## Homo sapiens Receptor-type tyrosine-protein phosphatase gamma (PTPRG) [P23470] (entries 1 to 172 of 344)

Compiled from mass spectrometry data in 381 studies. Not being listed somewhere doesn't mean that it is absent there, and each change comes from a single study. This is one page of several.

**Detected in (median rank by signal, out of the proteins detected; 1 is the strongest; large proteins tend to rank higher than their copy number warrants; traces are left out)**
  Kasumi-1 cells [rank 660 of 4500 (1 study)]
  cerebrospinal fluid [rank 310 of 860 (25 studies, middle half 260 to 410)]
  urine [rank 440 of 1300 (10 studies, middle half 390 to 540)]
  thyroid gland [rank 820 of 4000 (1 study)]
  blood serum [rank 270 of 440 (4 studies, 260 to 300)]
  blood plasma [rank 340 of 640 (11 studies, middle half 260 to 370)]
  aqueous humor [rank 460 of 940 (4 studies, 310 to 470)]
  vitreous humor [rank 420 of 650 (2 studies, 410 to 440)]
  amniotic fluid [rank 800 of 1700 (2 studies, 460 to 1100)]
  CHLA-266 cells [rank 1100 of 2700 (1 study)]
  surgical drain fluid [rank 890 of 1700 (1 study)]
  bronchoalveolar lavage fluid [rank 1000 of 2000 (1 study)]
  pericytes [rank 1800 of 6500 (1 study)]
  pericytes (Homo sapiens with Human immunodeficiency virus 1 with Severe acute respiratory syndrome coronavirus 2) [rank 1900 of 6500 (1 study)]
  pericytes (Homo sapiens with Severe acute respiratory syndrome coronavirus 2) [rank 1900 of 6500 (1 study)]
  KYSE-270 cells [rank 2300 of 8300 (1 study)]
  synovial membrane [rank 2100 of 7000 (1 study)]
  mesenchymal stem cells [rank 2200 of 6300 (1 study)]
  NCI-H929 cells [rank 2600 of 8500 (1 study)]
  nasal mucosa [rank 1800 of 4000 (1 study)]
  Flp-In T-REx 293 cells [rank 2600 of 8300 (1 study)]
  pancreatic β-like cell spheroids [rank 1400 of 2400 (1 study)]
  SGBS preadipocytes [rank 1500 of 2600 (1 study)]
  endothelial colony forming cells [rank 2700 of 8300 (1 study)]
  kidney [rank 2100 of 4800 (2 studies, 1300 to 3000)]
  granulosa cells [rank 2200 of 5200 (2 studies, 1600 to 2800)]
  thoracic aorta [rank 2600 of 6800 (1 study)]
  kidney cortex [rank 2500 of 6200 (1 study)]
  Merkel cell carcinoma xenograft tumor (Homo sapiens with Mus musculus) [rank 3400 of 11000 (1 study)]
  T-REx-293 cells [rank 3100 of 8900 (1 study)]
  mesangial cells [rank 2700 of 6800 (1 study)]
  kidney tubulointerstitium [rank 2700 of 6800 (1 study)]
  MDA-MB-231 cells [rank 2700 of 6400 (8 studies, middle half 1600 to 3400)]
  visceral adipose tissue [rank 1700 of 2500 (1 study)]
  451Lu cells [rank 2100 of 4000 (1 study)]
  subcutaneous adipose tissue [rank 2400 of 4800 (2 studies, 2100 to 2600)]
  GP2d cells [rank 2800 of 6700 (1 study)]
  breast [rank 3000 of 7300 (1 study)]
  WaGa cells (Homo sapiens with Merkel cell polyomavirus) [rank 2200 of 4200 (1 study)]
  muscle-tendon tissue [rank 1900 of 3000 (1 study)]
  Ewing sarcoma cells [rank 3000 of 7300 (1 study)]
  brown adipocytes [rank 1900 of 3100 (1 study)]
  DKFZ-BT66 cells [rank 2700 of 5700 (1 study)]
  induced neurons [rank 3100 of 7600 (3 studies, 2000 to 3500)]
  cerebral cortex [rank 2700 of 6100 (2 studies, 2500 to 3000)]
  MKL-1 cells (Homo sapiens with Merkel cell polyomavirus) [rank 2200 of 3900 (1 study)]
  choroid plexus organoids [rank 2800 of 6300 (1 study)]
  osteoblasts [rank 3000 of 7100 (1 study)]
  mitral valve [rank 2000 of 3000 (1 study)]
  brain [rank 2700 of 5700 (2 studies, 2100 to 3400)]
  pancreatic stellate cells [rank 2300 of 4200 (1 study)]
  KM12L4a cells [rank 2700 of 5600 (1 study)]
  HMC3 cells [rank 3300 of 8200 (1 study)]
  bile duct [rank 2500 of 4600 (1 study)]
  HCT-15 cells [rank 2800 of 5900 (2 studies, 2300 to 3400)]
  giant cell tumor of bone cells [rank 3100 of 7000 (1 study)]
  BT-549 cells [rank 3200 of 7200 (2 studies, 2700 to 3600)]
  temporal artery [rank 2400 of 4200 (1 study)]
  fibroblasts [rank 3200 of 7000 (4 studies, 3000 to 3600)]
  fibroblasts (Homo sapiens with Murine respirovirus) [rank 3200 of 7300 (1 study)]
  PeTa cells [rank 2300 of 3700 (1 study)]
  heart left ventricle [rank 3100 of 6800 (2 studies, 1900 to 4300)]
  cultured adipocytes [rank 3000 of 6000 (1 study)]
  olfactory mucosa [rank 2200 of 3300 (1 study)]
  embryonic stem cells [rank 3600 of 9000 (3 studies, 2700 to 6100)]
  anterior lens capsule [rank 2900 of 5500 (1 study)]
  MRC-5 cells [rank 3000 of 5900 (1 study)]
  iPSC-derived cardiomyocytes [rank 4100 of 11000 (1 study)]
  proximal tubular epithelial cells [rank 3100 of 6400 (1 study)]
  occipital artery [rank 2500 of 4200 (1 study)]
  adrenal gland [rank 3200 of 6900 (2 studies, 3000 to 3500)]
  OVSAHO cells [rank 2800 of 5000 (1 study)]
  HT-1080 cells [rank 3600 of 8500 (2 studies, 3100 to 4200)]
  carotid atherosclerotic plaque [rank 2600 of 4400 (1 study)]
  HFFF-TERT fibroblasts (Homo sapiens with Vaccinia virus) [rank 3300 of 6900 (2 studies, 3300 to 3400)]
  skin [rank 2600 of 4200 (2 studies, 1400 to 3800)]
  LPS141 cells [rank 3300 of 6600 (1 study)]
  aortic valve [rank 2500 of 3800 (1 study)]
  MRC-5 cells (Homo sapiens with Simian adenovirus Y25 with Severe acute respiratory syndrome coronavirus 2) [rank 3100 of 5900 (1 study)]
  synovial fibroblasts [rank 3100 of 6000 (1 study)]
  GSC456 glioblastoma stem cells [rank 3400 of 7000 (1 study)]
  iPSC-derived neurons [rank 3500 of 7500 (4 studies, 3200 to 4300)]
  OVCAR-3 cells [rank 3800 of 8700 (2 studies, 3400 to 4200)]
  soleus muscle [rank 3100 of 5800 (1 study)]
  PEO1 cells [rank 3300 of 6300 (1 study)]
  GAMG cells [rank 3400 of 6600 (1 study)]
  HFFF-TERT fibroblasts [rank 3500 of 6900 (2 studies, 3400 to 3500)]
  N/TERT-1 keratinocytes [rank 3500 of 6900 (1 study)]
  MCF10A cells [rank 3600 of 7200 (3 studies, 2000 to 4400)]
  articular chondrocytes [rank 3600 of 7200 (1 study)]
  Hs 578T cells [rank 3200 of 5600 (2 studies, 2700 to 3700)]
  blastocyst [rank 3300 of 5800 (1 study)]
  DKFZ-BT40 cells [rank 3200 of 5600 (1 study)]
  dermal fibroblasts [rank 3400 of 6200 (4 studies, 3100 to 3700)]
  HEK293 Flp-In cells [rank 4000 of 8400 (1 study)]
  glioblastoma [rank 4000 of 8300 (2 studies, 3800 to 4100)]
  patient-derived glioblastoma cells [rank 2800 of 4100 (1 study)]
  MFM223 and MDA-MB-231 cells [rank 3600 of 6900 (1 study)]
  SK-OV-3 cells [rank 3000 of 4900 (1 study)]
  OV231 cells [rank 3700 of 7200 (1 study)]
  frontal cortex [rank 3300 of 5500 (2 studies, 2700 to 3800)]
  colon organoids [rank 3700 of 6800 (1 study)]
  WM239A cells [rank 3800 of 7200 (1 study)]
  U251 cells [rank 3600 of 6500 (2 studies)]
  temporal cortex [rank 2900 of 4300 (1 study)]
  medulloblastoma [rank 4000 of 7700 (2 studies, 3500 to 4400)]
  hippocampal graft (Homo sapiens with Mus musculus) [rank 4000 of 7600 (1 study)]
  myocardium [rank 3500 of 6000 (1 study)]
  hESC-derived organoids [rank 3900 of 7200 (1 study)]
  OPM-2 cells [rank 4100 of 8100 (1 study)]
  induced pluripotent stem cells [rank 4000 of 7800 (9 studies, middle half 3900 to 4500)]
  lentoid bodies [rank 4400 of 8700 (1 study)]
  aortic endothelial cells [rank 4400 of 8600 (1 study)]
  craniopharyngioma [rank 3400 of 5300 (1 study)]
  skin fibroblasts [rank 3600 of 5700 (3 studies, 2900 to 4200)]
  DAOY cells [rank 4000 of 7000 (1 study)]
  HEK293T cells [rank 4200 of 7600 (10 studies, middle half 3500 to 4600)]
  SK-MEL-28 cells [rank 5000 of 11000 (1 study)]
  HEK293 cells [rank 4100 of 7200 (17 studies, middle half 3300 to 4900)]
  LM2 cells [rank 4100 of 7400 (1 study)]
  COR-L24 cells [rank 4400 of 8500 (1 study)]
  HCT116 cells [rank 4100 of 7200 (11 studies, middle half 3600 to 4600)]
  left ventricle [rank 4000 of 6700 (2 studies, 3600 to 4300)]
  MEL202 R625G-DEG cells [rank 4300 of 7900 (1 study)]
  SW1463 cells [rank 4500 of 8600 (1 study)]
  medulloblastoma tumor [rank 4500 of 8300 (1 study)]
  fibroblasts (Homo sapiens with Human betaherpesvirus 5) [rank 4100 of 6900 (1 study)]
  lung [rank 4500 of 8300 (2 studies, 3300 to 5700)]
  THP-1 macrophages (Homo sapiens with Vaccinia virus) [rank 4200 of 7200 (1 study)]
  foreskin fibroblasts [rank 4200 of 7200 (1 study)]
  embryoid bodies [rank 4200 of 7200 (1 study)]
  bone marrow mesenchymal stem cells [rank 4200 of 7100 (1 study)]
  THP-1 macrophages [rank 4200 of 7100 (1 study)]
  HFFF-TERT fibroblasts (Homo sapiens with human cytomegalovirus) [rank 3800 of 5800 (1 study)]
  DLD-1 cells [rank 4800 of 9300 (2 studies, 3900 to 5800)]
  MEG-01 cells [rank 4300 of 7300 (2 studies, 3900 to 4700)]
  MCF7 cells [rank 4200 of 6900 (3 studies, 3800 to 4800)]
  HAP1 cells [rank 4300 of 7100 (5 studies, 4200 to 5900)]
  renal proximal tubular epithelial cells [rank 4400 of 7500 (1 study)]
  midbrain organoids [rank 4100 of 6300 (1 study)]
  HepG2 cells [rank 4600 of 8200 (7 studies, 3000 to 5200)]
  JJN-3 cells [rank 4700 of 8400 (1 study)]
  white matter [rank 4300 of 6900 (1 study)]
  Flp-In 293 cells [rank 4500 of 7700 (1 study)]
  U2OS cells [rank 4500 of 7600 (7 studies, 1900 to 5100)]
  osteosarcoma cells [rank 4400 of 7100 (1 study)]
  iPSC-derived neural cells [rank 4800 of 8300 (1 study)]
  LS180 cells [rank 5500 of 11000 (1 study)]
  NCI-H1975 cells [rank 4700 of 7900 (1 study)]
  cerebral organoids [rank 4500 of 7200 (4 studies, 2300 to 5400)]
  tumor [rank 4200 of 6200 (1 study)]
  1BR3-hTERT cells [rank 4600 of 7400 (1 study)]
  KM12SM cells [rank 4400 of 6700 (1 study)]
  iPSC-derived neuronal cells [rank 4700 of 7600 (1 study)]
  placenta barrier model [rank 4600 of 7200 (1 study)]
  renal proximal tubular epithelial cells (Homo sapiens with BK polyomavirus) [rank 4700 of 7500 (1 study)]
  prefrontal cortex [rank 5000 of 8500 (1 study)]
  kidney tubular epithelial cells [rank 5200 of 9200 (1 study)]
  HUVEC [rank 5200 of 8900 (2 studies, 5100 to 5200)]
  Hep3B2.1-7 cells [rank 4400 of 6600 (1 study)]
  glioma stem cells [rank 5100 of 8500 (2 studies, 4500 to 5700)]
  lung endothelial cells [rank 5100 of 8500 (1 study)]
  ovarian tumor [rank 5200 of 8900 (1 study)]
  blood outgrowth endothelial cells [rank 5000 of 8300 (1 study)]
  brain endothelial cells [rank 5100 of 8500 (1 study)]
  HFFF-TERT fibroblasts (Homo sapiens with Human betaherpesvirus 5) [rank 4700 of 7000 (2 studies, 4000 to 5300)]
  cardiac endothelial cells [rank 5100 of 8400 (1 study)]
  colorectal tumor [rank 5600 of 10000 (1 study)]
  kidney endothelial cells [rank 5200 of 8500 (1 study)]
  pancreatic tumor [rank 5000 of 7600 (1 study)]
  liver endothelial cells [rank 5300 of 8400 (1 study)]
  Huh7 cells [rank 5500 of 8600 (4 studies, 4800 to 7100)]